**XP_017292532.1 nucleoside diphosphate kinase B-like, Kryptolebias marmoratus**

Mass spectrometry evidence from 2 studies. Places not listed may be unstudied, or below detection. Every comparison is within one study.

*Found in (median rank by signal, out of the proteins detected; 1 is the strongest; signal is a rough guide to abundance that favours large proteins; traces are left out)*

• liver | no. 53 of 800 (1 study)
• gonad | no. 58 of 370 (1 study)
• brain | no. 130 of 810 (1 study)
• forebrain | no. 540 of 1200 (1 study)